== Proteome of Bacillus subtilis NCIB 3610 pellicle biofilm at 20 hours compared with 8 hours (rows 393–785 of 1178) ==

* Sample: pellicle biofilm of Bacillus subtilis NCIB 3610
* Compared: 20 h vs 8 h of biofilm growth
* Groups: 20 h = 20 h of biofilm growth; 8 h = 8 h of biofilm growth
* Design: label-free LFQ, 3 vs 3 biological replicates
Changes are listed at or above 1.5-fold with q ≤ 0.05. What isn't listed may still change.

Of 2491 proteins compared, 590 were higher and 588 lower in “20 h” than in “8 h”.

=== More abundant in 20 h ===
SkfA peptide export ATP-binding protein SkfE (skfE): 3.2x, 3/3 agree; Uncharacterized protein YusU (yusU): 3.1x, 3/3 agree; Uncharacterized protein YhaZ (yhaZ): 3.1x, 3/3 agree; 8-amino-7-oxononanoate synthase 2 (bioF): 3.1x, 3/3 agree; RNA-binding protein Hfq (hfq): 3.1x, 3/3 agree; Uncharacterized protein YkuO (ykuO): 3.1x, 3/3 agree; Putative NAD(P)H nitroreductase YfhC (yfhC): 3.1x, 3/3 agree; Sporulation delaying protein C (sdpC): 3.1x, 3/3 agree; Petrobactin-binding protein YclQ (yclQ): 3x, 3/3 agree; Vegetative catalase (katA): 3x, 3/3 agree; Uncharacterized N-acetyltransferase YdgE (ydgE): 3x, 3/3 agree; Uncharacterized ABC transporter ATP-binding protein YknY (yknY): 3x, 3/3 agree; Gamma-D-glutamyl-L-lysine dipeptidyl-peptidase (ykfC): 3x, 3/3 agree; Probable siderophore-binding lipoprotein YfiY (yfiY): 3x, 3/3 agree; Chaperone protein HtpG (htpG): 3x, 3/3 agree; Na(+)-malate symporter (maeN): 3x, 3/3 agree; Cell wall-binding protein YocH (yocH): 3x, 3/3 agree; NADH dehydrogenase (ahpF): 3x, 3/3 agree; Putative S-adenosyl-L-methionine-dependent methyltransferase YktD (yktD): 3x, 3/3 agree; Bacillaene synthase dehydratase PksH (pksH): 2.9x, 3/3 agree; Peptide methionine sulfoxide reductase MsrA (msrA): 2.9x, 3/3 agree.
Uncharacterized protein YlqD (ylqD): 2.9x, 3/3 agree; Thiol-disulfide oxidoreductase YkuV (ykuV): 2.9x, 3/3 agree; 2-dehydro-3-deoxy-phosphogluconate aldolase (kdgA): 2.9x, 3/3 agree; Uncharacterized protein YtmB (ytmB): 2.9x, 3/3 agree; AB hydrolase superfamily protein YdjP (ydjP): 2.9x, 3/3 agree; Uncharacterized N-acetyltransferase YuaI (yuaI): 2.9x, 3/3 agree; Signal transduction histidine-protein kinase/phosphatase DegS (degS): 2.9x, 3/3 agree; Dihydroanticapsin 7-dehydrogenase (bacC): 2.9x, 3/3 agree; Uncharacterized protein YvlB (yvlB): 2.9x, 3/3 agree; D-alanine aminotransferase (dat): 2.8x, 3/3 agree; 3-ketoacyl-CoA thiolase (fadA): 2.8x, 3/3 agree; N-formyl-4-amino-5-aminomethyl-2-methylpyrimidine deformylase (ylmB): 2.8x, 3/3 agree; Uncharacterized protein YpiF (ypiF): 2.8x, 3/3 agree; Cyclic di-AMP receptor B (darB): 2.8x, 3/3 agree; Abasic site processing protein YoqW (yoqW): 2.8x, 3/3 agree; Uncharacterized protein YqaP (yqaP): 2.8x, 3/3 agree; Uncharacterized protein YhjA (yhjA): 2.8x, 3/3 agree; Prespore-specific transcriptional regulator RsfA (rsfA): 2.7x, 3/3 agree; Protein LiaH (liaH): 2.7x, 3/3 agree; Oxalate decarboxylase OxdC (oxdC): 2.7x, 3/3 agree; Uncharacterized protein YkuK (ykuK): 2.7x, 3/3 agree.
Stage V sporulation protein S (spoVS): 2.7x, 3/3 agree; Phosphate import ATP-binding protein PstB 1 (pstB1): 2.7x, 3/3 agree; Small, acid-soluble spore protein gamma-type (sspE): 2.7x, 3/3 agree; Uncharacterized lipoprotein YdeJ (ydeJ): 2.7x, 3/3 agree; Iron uptake system component EfeM (efeM): 2.7x, 3/3 agree; Putative septation protein SpoVG (spoVG): 2.6x, 3/3 agree; Nitrogen regulatory PII-like protein (nrgB): 2.6x, 3/3 agree; SPbeta prophage-derived uncharacterized N-acetyltransferase YokL (yokL): 2.6x, 3/3 agree; Phenolic acid decarboxylase PadC (padC): 2.6x, 3/3 agree; Anti-sigma F factor antagonist (spoIIAA): 2.6x, 3/3 agree; Uncharacterized protein YobJ (yobJ): 2.6x, 3/3 agree; NAD-dependent malic enzyme 2 (maeA): 2.6x, 3/3 agree; Stage II sporulation protein B (spoIIB): 2.6x, 3/3 agree; H2HPP isomerase (bacB): 2.6x, 3/3 agree; SPbeta prophage-derived uncharacterized lipoprotein YokB (yokB): 2.6x, 3/3 agree; N5-carboxyaminoimidazole ribonucleotide mutase (purE): 2.6x, 3/3 agree; Uncharacterized protein YjpA (yjpA): 2.6x, 3/3 agree; Regulatory protein RapK (rapK): 2.6x, 3/3 agree; FMN-dependent NADPH-azoreductase (azr): 2.6x, 3/3 agree; tRNA(Met) cytidine acetate ligase (tmcAL): 2.6x, 3/3 agree; Protein DinB (dinB): 2.5x, 3/3 agree.
Phosphate import ATP-binding protein PstB 2 (pstB2): 2.5x, 3/3 agree; Putative efflux system component YhbJ (yhbJ): 2.5x, 3/3 agree; Uncharacterized protease YoaZ (yoaZ): 2.5x, 3/3 agree; Uncharacterized protein YwrF (ywrF): 2.5x, 3/3 agree; Uncharacterized ABC transporter permease YknZ (yknZ): 2.5x, 3/3 agree; Uncharacterized protein YceE (yceE): 2.5x, 3/3 agree; Polyketide synthase PksL (pksL): 2.5x, 3/3 agree; Uncharacterized protein YxkF (yxkF): 2.5x, 3/3 agree; Uncharacterized ABC transporter ATP-binding protein YthP (ythP): 2.5x, 3/3 agree; Polyketide synthase PksM (pksM): 2.5x, 3/3 agree; Catabolite control protein B (ccpB): 2.5x, 3/3 agree; Probable 2,4-dienoyl-CoA reductase [(2E)-enoyl-CoA-producing] (fadH): 2.5x, 3/3 agree; Putative NAD(P)H nitroreductase YfkO (yfkO): 2.5x, 3/3 agree; Polyketide synthase PksN (pksN): 2.5x, 3/3 agree; Polyketide biosynthesis protein PksE (pksE): 2.5x, 3/3 agree; Riboflavin synthase (ribE): 2.5x, 3/3 agree; Bis(5'-nucleosyl)-tetraphosphatase PrpE [asymmetrical] (prpE): 2.5x, 3/3 agree; Probable cysteine synthase (ytkP): 2.5x, 3/3 agree; Fructose-1,6-bisphosphatase class 2 (glpX): 2.4x, 3/3 agree; Uncharacterized protein YyaQ (yyaQ): 2.4x, 3/3 agree; FMN reductase (NADPH) (nfrA1): 2.4x, 3/3 agree.
Uncharacterized protein YobM (yobM): 2.4x, 3/3 agree; Uncharacterized isomerase YfhB (yfhB): 2.4x, 3/3 agree; Uncharacterized ABC transporter ATP-binding protein YknU (yknU): 2.4x, 3/3 agree; Uncharacterized N-acetyltransferase YitH (yitH): 2.4x, 3/3 agree; Sporulation-control protein spo0M (spo0M): 2.4x, 3/3 agree; 2-oxoglutaramate amidase (mtnU): 2.4x, 3/3 agree; 2-dehydro-3-deoxygluconokinase (kdgK): 2.4x, 3/3 agree; Uncharacterized protein YaaN (yaaN): 2.4x, 3/3 agree; Putative efflux system protein YvrP (yvrP): 2.4x, 3/3 agree; Isocitrate dehydrogenase [NADP] (icd): 2.4x, 3/3 agree; Alpha-ketoglutaric semialdehyde dehydrogenase (gucD): 2.4x, 3/3 agree; Uncharacterized oxidoreductase YkwC (ykwC): 2.4x, 3/3 agree; Peptidase T (pepT): 2.4x, 3/3 agree; Uncharacterized MFS-type transporter YhcA (yhcA): 2.4x, 3/3 agree; Nucleotide-binding protein RBAM_031990 (RBAM_031990): 2.4x, 3/3 agree; Sensor histidine kinase CssS (cssS): 2.4x, 3/3 agree; Uncharacterized protein YvbT (yvbT): 2.4x, 3/3 agree; SPbeta prophage-derived uncharacterized protein YorB (yorB): 2.4x, 2/2 agree; Bifunctional protein PyrR (pyrR): 2.4x, 3/3 agree; Glutathione peroxidase homolog BsaA (bsaA): 2.3x, 3/3 agree; Uncharacterized protein YwjB (ywjB): 2.3x, 3/3 agree.
Uncharacterized protein YceG (yceG): 2.3x, 3/3 agree; Uncharacterized N-acetyltransferase YsnE (ysnE): 2.3x, 3/3 agree; Signal peptidase I W (sipW): 2.3x, 3/3 agree; Phosphopentomutase (drm): 2.3x, 3/3 agree; Uncharacterized protein SkfG (skfG): 2.3x, 3/3 agree; Uncharacterized protein YbfG (ybfG): 2.3x, 3/3 agree; Immunity protein YobK (yobK): 2.3x, 3/3 agree; AB hydrolase superfamily protein YclE (yclE): 2.3x, 3/3 agree; Cyclic di-AMP receptor A (darA): 2.3x, 3/3 agree; Membrane protein YknW (yknW): 2.3x, 3/3 agree; Oligosaccharides import ATP-binding protein MsmX (msmX): 2.3x, 3/3 agree; Uncharacterized protein YqjN (yqjN): 2.3x, 3/3 agree; Putative tyrosine-protein kinase YveL (yveL): 2.3x, 3/3 agree; 2,3-diketo-5-methylthiopentyl-1-phosphate enolase (mtnW): 2.3x, 3/3 agree; Copper-binding protein CutI (cutI): 2.3x, 3/3 agree; Glutamate synthase [NADPH] large chain (gltA): 2.3x, 3/3 agree; Maltodextrin-binding protein MdxE (mdxE): 2.3x, 3/3 agree; Lichenan-specific phosphotransferase enzyme IIB component (licB): 2.3x, 3/3 agree; Probable siderophore transport system ATP-binding protein YusV (yusV): 2.2x, 3/3 agree; Probable cytosol aminopeptidase (pepA): 2.2x, 3/3 agree; Uncharacterized protein YhcB (yhcB): 2.2x, 3/3 agree.
Uncharacterized protein YlbA (ylbA): 2.2x, 3/3 agree; Oligopeptide-binding protein OppA (oppA): 2.2x, 3/3 agree; Riboflavin biosynthesis protein RibD (ribD): 2.2x, 3/3 agree; Putative nitrogen fixation protein YutI (yutI): 2.2x, 3/3 agree; Putative aminopeptidase YhfE (yhfE): 2.2x, 3/3 agree; Polyketide synthase PksJ (pksJ): 2.2x, 3/3 agree; Sec-independent protein translocase protein TatAy (tatAy): 2.2x, 3/3 agree; Uncharacterized protein YdhI (ydhI): 2.2x, 3/3 agree; Cytochrome c oxidase subunit 4B (ctaF): 2.2x, 3/3 agree; Uncharacterized protein YdfG (ydfG): 2.2x, 3/3 agree; Probable peptide export ATP-binding protein YydI (yydI): 2.2x, 3/3 agree; Uncharacterized oxidoreductase YvaG (yvaG): 2.2x, 3/3 agree; General stress protein 16U (yceD): 2.2x, 3/3 agree; RNA polymerase sigma-F factor (sigF): 2.2x, 3/3 agree; Phosphoribosylamine--glycine ligase (purD): 2.2x, 3/3 agree; Uncharacterized HTH-type transcriptional regulator YtzE (ytzE): 2.2x, 2/2 agree; Uncharacterized N-acetyltransferase YvbK (yvbK): 2.2x, 3/3 agree; Malate dehydrogenase (mdh): 2.2x, 3/3 agree; Uncharacterized protein YvgK (yvgK): 2.2x, 3/3 agree; Holo-[acyl-carrier-protein] synthase (acpS): 2.2x, 3/3 agree; Uncharacterized protein YhcC (yhcC): 2.2x, 3/3 agree.
Thiamine-phosphate synthase (thiE): 2.2x, 3/3 agree; Putative DNA-3-methyladenine glycosylase YfjP (yfjP): 2.2x, 3/3 agree; Sec-independent protein translocase protein TatAc (tatAc): 2.2x, 3/3 agree; Disulfide bond formation protein A (bdbA): 2.2x, 3/3 agree; Stage III sporulation protein AH (spoIIIAH): 2.2x, 3/3 agree; Uncharacterized aminotransferase YhxA (yhxA): 2.2x, 3/3 agree; Uncharacterized ABC transporter permease YvrN (yvrN): 2.2x, 3/3 agree; Alanine dehydrogenase (ald): 2.1x, 3/3 agree; Adenylosuccinate lyase (purB): 2.1x, 3/3 agree; Putative hydro-lyase YcsI (ycsI): 2.1x, 3/3 agree; Probable murein peptide carboxypeptidase (ykfA): 2.1x, 3/3 agree; Dihydroneopterin aldolase (folB): 2.1x, 3/3 agree; Copper transport protein CutJ (cutJ): 2.1x, 3/3 agree; Spermidine/spermine N(1)-acetyltransferase (paiA): 2.1x, 3/3 agree; Probable acyl-CoA dehydrogenase (fadE): 2.1x, 3/3 agree; NDP-glycosyltransferase YjiC (yjiC): 2.1x, 3/3 agree; Polyketide biosynthesis 3-hydroxy-3-methylglutaryl-ACP synthase PksG (pksG): 2.1x, 3/3 agree; 2-hydroxy-3-keto-5-methylthiopentenyl-1-phosphate phosphatase (mtnX): 2.1x, 3/3 agree; Uncharacterized isochorismatase family protein PncA (pncA): 2.1x, 3/3 agree; Uncharacterized protein YybN (yybN): 2.1x, 3/3 agree; Phosphoribosylformylglycinamidine cyclo-ligase (purM): 2.1x, 3/3 agree.
Bifunctional purine biosynthesis protein PurH (purH): 2.1x, 3/3 agree; Probable N-acetyl-alpha-D-glucosaminyl L-malate deacetylase 2 (bshB2): 2.1x, 3/3 agree; S-ribosylhomocysteine lyase (luxS): 2.1x, 3/3 agree; Methylthioribulose-1-phosphate dehydratase (mtnB): 2.1x, 3/3 agree; HTH-type transcriptional regulator YodB (yodB): 2.1x, 3/3 agree; Putative NADP-dependent oxidoreductase YfmJ (yfmJ): 2.1x, 3/3 agree; O-acetylserine dependent cystathionine beta-synthase (mccA): 2.1x, 3/3 agree; Sensory transduction protein BceR (bceR): 2.1x, 3/3 agree; Uncharacterized N-acetyltransferase YoaA (yoaA): 2.1x, 3/3 agree; Uncharacterized N-acetyltransferase YdfB (ydfB): 2.1x, 3/3 agree; Polyketide synthase PksR (pksR): 2.1x, 3/3 agree; Glycine betaine/carnitine/choline transport system permease protein OpuCB (opuCB): 2.1x, 3/3 agree; Uncharacterized HTH-type transcriptional regulator YuxN (yuxN): 2.1x, 3/3 agree; Putative ABC transporter substrate-binding lipoprotein YhfQ (yhfQ): 2x, 3/3 agree; N5-carboxyaminoimidazole ribonucleotide synthase (purK): 2x, 3/3 agree; 6-carboxy-5,6,7,8-tetrahydropterin synthase (queD): 2x, 3/3 agree; Serine protease Do-like HtrB (htrB): 2x, 3/3 agree; Metallothiol transferase FosB (fosB): 2x, 3/3 agree; Sporulation initiation phosphotransferase F (spo0F): 2x, 3/3 agree; UDP-N-acetylmuramoyl-tripeptide--D-alanyl-D-alanine ligase (murF): 2x, 3/3 agree; Uncharacterized protein YwqG (ywqG): 2x, 3/3 agree.
Probable 3-hydroxyacyl-CoA dehydrogenase (fadN): 2x, 3/3 agree; Sortase D (srtD): 2x, 3/3 agree; Uncharacterized protein YfhL (yfhL): 2x, 3/3 agree; Methyl-accepting chemotaxis protein TlpA (tlpA): 2x, 3/3 agree; Polyketide biosynthesis acyltransferase homolog PksD (pksD): 2x, 3/3 agree; Uncharacterized HTH-type transcriptional regulator YdeE (ydeE): 2x, 3/3 agree; Putative phosphoesterase YjcG (yjcG): 2x, 3/3 agree; Uncharacterized oxidoreductase YfjR (yfjR): 2x, 3/3 agree.

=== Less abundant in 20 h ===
Manganese-binding lipoprotein MntA (mntA): 3.5x, 3/3 agree; Flagellar biosynthesis protein FlhA (flhA): 3.5x, 3/3 agree; L-cystine transport system permease protein TcyB (tcyB): 3.4x, 3/3 agree; Cytochrome c biogenesis protein ResB (resB): 3.4x, 3/3 agree; Probable trivalent organoarsenical cleaving enzyme (yqcK): 3.4x, 2/2 agree; Processive diacylglycerol beta-glucosyltransferase (ugtP): 3.4x, 3/3 agree; Probable RNA-binding protein YqeI (yqeI): 3.4x, 3/3 agree; Uncharacterized protein YfhO (yfhO): 3.4x, 3/3 agree; Ribonuclease P protein component (rnpA): 3.4x, 3/3 agree; Uncharacterized protein YvyG (yvyG): 3.3x, 3/3 agree; Formate-dependent phosphoribosylglycinamide formyltransferase (purT): 3.3x, 3/3 agree; L-cystine transport system permease protein TcyL (tcyL): 3.3x, 3/3 agree; Ribonuclease M5 (rnmV): 3.3x, 3/3 agree; Succinate dehydrogenase iron-sulfur subunit (sdhB): 3.3x, 3/3 agree; 4-hydroxy-3-methylbut-2-enyl diphosphate reductase (ispH): 3.3x, 3/3 agree; Uncharacterized RNA methyltransferase YfjO (yfjO): 3.3x, 3/3 agree; General stress protein Ctc (ctc): 3.3x, 3/3 agree; Uncharacterized protein YxkC (yxkC): 3.2x, 3/3 agree; Ribosomal RNA small subunit methyltransferase A (rsmA): 3.2x, 3/3 agree; Stage 0 sporulation protein YaaT (yaaT): 3.2x, 3/3 agree; DNA topoisomerase 3 (topB): 3.2x, 3/3 agree; Uncharacterized protein YwdI (ywdI): 3.2x, 3/3 agree.
Putative lipid kinase BmrU (bmrU): 3.2x, 3/3 agree; 5-deoxy-glucuronate isomerase (iolB): 3.2x, 3/3 agree; ECF RNA polymerase sigma factor SigM (sigM): 3.1x, 3/3 agree; Assimilatory nitrite reductase [NAD(P)H] small subunit (nasE): 3.1x, 3/3 agree; Purine nucleoside transport protein NupG (nupG): 3.1x, 3/3 agree; UPF0750 membrane protein YitT (yitT): 3.1x, 3/3 agree; Uncharacterized protein YfjA (yfjA): 3.1x, 3/3 agree; UPF0750 membrane protein YxkD (yxkD): 3.1x, 2/2 agree; Dihydroorotate dehydrogenase B (NAD(+)), catalytic subunit (pyrD): 3.1x, 3/3 agree; Protein hit (hit): 3.1x, 3/3 agree; Chemotaxis protein CheA (cheA): 3.1x, 3/3 agree; Sulfate adenylyltransferase (sat): 3.1x, 3/3 agree; Uncharacterized protein YxaI (yxaI): 3x, 3/3 agree; Uncharacterized protein YwqB (ywqB): 3x, 3/3 agree; RNA-binding riboflavin kinase RibR (ribR): 3x, 3/3 agree; Carbamoyl phosphate synthase arginine-specific large chain (carB): 3x, 3/3 agree; Protein YukE (yukE): 3x, 3/3 agree; Uncharacterized protein YlaI (ylaI): 2.9x, 3/3 agree; 5-dehydro-2-deoxygluconokinase (iolC): 2.9x, 3/3 agree; Chitosanase (csn): 2.9x, 3/3 agree; Putative sensory transducer protein YfmS (yfmS): 2.9x, 3/3 agree; Acetylglutamate kinase (argB): 2.9x, 3/3 agree.
Guanine deaminase (guaD): 2.9x, 2/2 agree; Uracil permease (pyrP): 2.9x, 3/3 agree; 3-isopropylmalate dehydratase small subunit (leuD): 2.9x, 3/3 agree; Uncharacterized protein YtqA (ytqA): 2.9x, 3/3 agree; Protein NrdI (nrdI): 2.8x, 3/3 agree; Uncharacterized protein YurQ (yurQ): 2.8x, 3/3 agree; RNA polymerase sigma-D factor (sigD): 2.8x, 3/3 agree; 33 kDa chaperonin (hslO): 2.8x, 3/3 agree; Flagellar motor switch protein FliM (fliM): 2.8x, 3/3 agree; Arginine decarboxylase (speA): 2.8x, 3/3 agree; Ribonuclease 3 (rnc): 2.8x, 3/3 agree; Probable formaldehyde dehydrogenase AdhA (adhA): 2.8x, 3/3 agree; Fatty acid metabolism regulator protein (fadR): 2.7x, 3/3 agree; Uncharacterized protein YpzJ (ypzJ): 2.7x, 3/3 agree; Ribosome-binding factor A (rbfA): 2.7x, 3/3 agree; Probable phosphatase YqeG (yqeG): 2.7x, 3/3 agree; UDP-N-acetylglucosamine 1-carboxyvinyltransferase 1 (murAA): 2.7x, 3/3 agree; Cell wall-associated protease (wprA): 2.7x, 3/3 agree; DNA-directed RNA polymerase subunit delta (rpoE): 2.7x, 3/3 agree; Amino-acid carrier protein AlsT (alsT): 2.7x, 3/3 agree; Probable flagellar assembly protein FliH (fliH): 2.7x, 3/3 agree; UPF0316 protein YebE (yebE): 2.6x, 3/3 agree.
3-isopropylmalate dehydratase large subunit (leuC): 2.6x, 3/3 agree; D-alanyl-D-alanine carboxypeptidase DacA (dacA): 2.6x, 3/3 agree; Serine-protein kinase RsbW (rsbW): 2.6x, 3/3 agree; Teichoic acid translocation permease protein TagG (tagG): 2.6x, 3/3 agree; Amino-acid permease RocE (rocE): 2.6x, 3/3 agree; Adenosine 5'-phosphosulfate reductase 1 (cysH): 2.6x, 3/3 agree; Small ribosomal subunit biogenesis GTPase RsgA (rsgA): 2.6x, 3/3 agree; Uncharacterized protein YjcP (yjcP): 2.6x, 3/3 agree; Aspartokinase 3 (yclM): 2.6x, 3/3 agree; Phosphatidylglycerol lysyltransferase (mprF): 2.6x, 3/3 agree; RNA polymerase sigma-B factor (sigB): 2.5x, 3/3 agree; Regulatory protein YlbF (ylbF): 2.5x, 3/3 agree; Flagellum-specific ATP synthase (fliI): 2.5x, 3/3 agree; Sulfite reductase [NADPH] hemoprotein beta-component (cysI): 2.5x, 3/3 agree; Uncharacterized protein YfjB (yfjB): 2.5x, 3/3 agree; Methyl-accepting chemotaxis protein TlpC (tlpC): 2.5x, 3/3 agree; Malonyl CoA-acyl carrier protein transacylase (fabD): 2.5x, 3/3 agree; Demethylmenaquinone methyltransferase (menG): 2.5x, 3/3 agree; Purine catabolism regulatory protein (pucR): 2.5x, 3/3 agree; Dipeptide transport ATP-binding protein DppD (dppD): 2.5x, 3/3 agree; Acyl carrier protein (acpP): 2.5x, 3/3 agree; Alanine racemase 2 (alr2): 2.5x, 3/3 agree.
Glutamate racemase 1 (racE): 2.5x, 3/3 agree; Uncharacterized protein YhgE (yhgE): 2.5x, 3/3 agree; 3-hexulose-6-phosphate synthase (hxlA): 2.4x, 3/3 agree; Uncharacterized protein YdjO (ydjO): 2.4x, 3/3 agree; Uncharacterized ABC transporter ATP-binding protein YhcG (yhcG): 2.4x, 3/3 agree; SPbeta prophage-derived uncharacterized lipoprotein YonS (yonS): 2.4x, 3/3 agree; Cold shock protein CspB (cspB): 2.4x, 3/3 agree; Putative glycosyltransferase EpsH (epsH): 2.4x, 2/2 agree; Uncharacterized acyl-CoA thioester hydrolase YkhA (ykhA): 2.4x, 3/3 agree; Oligopeptide transport ATP-binding protein AppD (appD): 2.4x, 3/3 agree; Uncharacterized HTH-type transcriptional regulator YfiV (yfiV): 2.4x, 3/3 agree; Ornithine carbamoyltransferase (argF): 2.4x, 3/3 agree; Putative aldehyde dehydrogenase YwdH (ywdH): 2.3x, 3/3 agree; Flagellar M-ring protein (fliF): 2.3x, 3/3 agree; Small ribosomal subunit protein uS15 (rpsO): 2.3x, 3/3 agree; DNA-binding transcriptional repressor ScoC (hpr): 2.3x, 3/3 agree; Ribosomal protein L11 methyltransferase (prmA): 2.3x, 3/3 agree; Malonate-semialdehyde dehydrogenase (iolA): 2.3x, 3/3 agree; Flagellar basal body rod protein FlgB (flgB): 2.3x, 3/3 agree; Xanthine permease (pbuX): 2.3x, 3/3 agree; Uncharacterized protein YnbB (ynbB): 2.3x, 3/3 agree; Argininosuccinate synthase (argG): 2.3x, 3/3 agree.
Small ribosomal subunit protein bS20 (rpsT): 2.3x, 3/3 agree; Flagellar motor switch protein FliG (fliG): 2.3x, 3/3 agree; General stress protein 13 (yugI): 2.3x, 3/3 agree; PhoH-like protein (phoH): 2.3x, 3/3 agree; PTS system mannitol-specific EIICB component (mtlA): 2.3x, 3/3 agree; Biotin synthase (bioB): 2.2x, 3/3 agree; Uncharacterized lipoprotein YfjD (yfjD): 2.2x, 3/3 agree; Oligopeptide transport ATP-binding protein AppF (appF): 2.2x, 3/3 agree; Oxygen-independent coproporphyrinogen-III oxidase-like protein HemZ (hemZ): 2.2x, 3/3 agree; Arginine biosynthesis bifunctional protein ArgJ (argJ): 2.2x, 3/3 agree; UDP-N-acetylmuramoylalanine--D-glutamate ligase (murD): 2.2x, 3/3 agree; Sensor histidine kinase YhcY (yhcY): 2.2x, 2/2 agree; Uncharacterized protein YozI (yozI): 2.2x, 3/3 agree; Uncharacterized HTH-type transcriptional regulator YdfF (ydfF): 2.2x, 3/3 agree; Corrinoid adenosyltransferase (yvqK): 2.2x, 3/3 agree; Uncharacterized protein YfjT (yfjT): 2.2x, 3/3 agree; Putative oligopeptide transport ATP-binding protein YkfD (ykfD): 2.2x, 3/3 agree; DNA topoisomerase 4 subunit A (parC): 2.2x, 3/3 agree; Tryptophan synthase alpha chain (trpA): 2.2x, 3/3 agree; UTP--glucose-1-phosphate uridylyltransferase YngB (yngB): 2.2x, 3/3 agree; UPF0473 protein YrzB (yrzB): 2.2x, 3/3 agree; Putative membrane metalloprotease YxkI (yxkI): 2.2x, 3/3 agree.
Uncharacterized protein YgxA (ygxA): 2.2x, 3/3 agree; tRNA uridine(34) hydroxylase (trhO): 2.2x, 3/3 agree; Branched-chain-amino-acid transaminase 1 (ilvE): 2.1x, 3/3 agree; Small ribosomal subunit protein bS21 (rpsU): 2.1x, 3/3 agree; UDP-N-acetylglucosamine--N-acetylmuramyl-(pentapeptide) pyrophosphoryl-undecaprenol N-acetylglucosamine transferase (murG): 2.1x, 3/3 agree; Polyisoprenyl-teichoic acid--peptidoglycan teichoic acid transferase TagV (tagV): 2.1x, 3/3 agree; Probable membrane transporter protein YjnA (yjnA): 2.1x, 3/3 agree; SPbeta prophage-derived uncharacterized protein YopI (yopI): 2.1x, 3/3 agree; ATP-dependent RNA helicase DbpA (dbpA): 2.1x, 3/3 agree; Teichoic acids export ATP-binding protein TagH (tagH): 2.1x, 3/3 agree; Mannitol-specific phosphotransferase enzyme IIA component (mtlF): 2.1x, 3/3 agree; Uncharacterized protein YodL (yodL): 2.1x, 3/3 agree; ATP synthase subunit a (atpB): 2.1x, 3/3 agree; Uncharacterized lipoprotein YjhA (yjhA): 2.1x, 3/3 agree; Ribonucleoside-diphosphate reductase subunit beta (nrdF): 2.1x, 3/3 agree; Uncharacterized amino acid permease YvbW (yvbW): 2.1x, 2/2 agree; Putative adenine deaminase YerA (yerA): 2.1x, 3/3 agree; Endonuclease III (nth): 2.1x, 3/3 agree; Glucokinase (glcK): 2.1x, 3/3 agree; UPF0346 protein YozE (yozE): 2.1x, 3/3 agree; Beta-ketoacyl-[acyl-carrier-protein] synthase III 2 (fabHB): 2.1x, 3/3 agree; L-cystine import ATP-binding protein TcyC (tcyC): 2.1x, 3/3 agree.
UPF0754 membrane protein YheB (yheB): 2.1x, 3/3 agree; Uncharacterized protein YflK (yflK): 2.1x, 3/3 agree; Putative ATP-dependent helicase/translocase YwqA (ywqA): 2.1x, 3/3 agree; Uncharacterized protein YpuI (ypuI): 2.1x, 3/3 agree; 6-phosphogluconate dehydrogenase, NAD(+)-dependent, decarboxylating (gntZ): 2.1x, 3/3 agree; Phosphoserine phosphatase RsbX (rsbX): 2.1x, 3/3 agree; Uroporphyrinogen-III C-methyltransferase (nasF): 2x, 3/3 agree; Uncharacterized protein YqeH (yqeH): 2x, 3/3 agree; Coproporphyrin III ferrochelatase (cpfC): 2x, 3/3 agree; Uncharacterized protein YbcI (ybcI): 2x, 3/3 agree; Uncharacterized methyltransferase YrrT (yrrT): 2x, 3/3 agree; Aminodeoxychorismate/anthranilate synthase component 2 (pabA): 2x, 3/3 agree; Glutamine--fructose-6-phosphate aminotransferase [isomerizing] (glmS): 2x, 3/3 agree; Uncharacterized protein YjoA (yjoA): 2x, 3/3 agree; Dipeptide transport system permease protein DppC (dppC): 2x, 3/3 agree; Uncharacterized MFS-type transporter YcnB (ycnB): 2x, 2/2 agree; 2-dehydropantoate 2-reductase (panE): 2x, 3/3 agree; Pyrroline-5-carboxylate reductase 2 (proI): 2x, 3/3 agree; Sublancin immunity protein sunI (sunI): 2x, 3/3 agree; Putative phosphohydrolase YueE (yueE): 2x, 3/3 agree; ATP-dependent DNA helicase RecQ (recQ): 2x, 3/3 agree; Sensor protein LytS (lytS): 2x, 3/3 agree.
Teichoic acid poly(glycerol phosphate) polymerase (tagF): 2x, 3/3 agree; ESX secretion system protein YueB (yueB): 2x, 3/3 agree; Large-conductance mechanosensitive channel (mscL): 2x, 3/3 agree; Large ribosomal subunit protein bL36 (rpmJ): 2x, 3/3 agree; Ribosomal RNA small subunit methyltransferase H (rsmH): 2x, 3/3 agree; Metalloregulation DNA-binding stress protein (mrgA): 2x, 3/3 agree; Large ribosomal subunit protein bL33C (rpmG3): 2x, 3/3 agree; Probable L-serine dehydratase, beta chain (sdaAB): 2x, 3/3 agree; Uncharacterized protein YdbA (ydbA): 2x, 3/3 agree; Uncharacterized membrane protein YlbC (ylbC): 2x, 3/3 agree; Chemotaxis protein CheY (cheY): 1.9x, 3/3 agree; Large ribosomal subunit protein bL35 (rpmI): 1.9x, 3/3 agree; Uncharacterized protein YjcQ (yjcQ): 1.9x, 3/3 agree; 1-pyrroline-5-carboxylate dehydrogenase (rocA): 1.9x, 3/3 agree; Uncharacterized protein YhaN (yhaN): 1.9x, 2/2 agree; Putative ATP-dependent DNA helicase YjcD (yjcD): 1.9x, 3/3 agree; Putative zinc metalloprotease YwhC (ywhC): 1.9x, 3/3 agree; Uncharacterized protein YbfF (ybfF): 1.9x, 3/3 agree; L-cystine import ATP-binding protein TcyN (tcyN): 1.9x, 3/3 agree; Probable transcriptional regulatory protein YrbC (yrbC): 1.9x, 3/3 agree.